Title: Cer 19:1;O2/18:0

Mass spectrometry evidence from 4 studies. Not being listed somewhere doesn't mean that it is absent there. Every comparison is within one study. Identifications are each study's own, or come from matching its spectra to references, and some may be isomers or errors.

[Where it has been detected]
- bone (Homo sapiens)  1 study
- blood plasma (Homo sapiens)  1 study
- dorsolateral prefrontal cortex (Homo sapiens)  1 study
- heart (Mus musculus)  1 study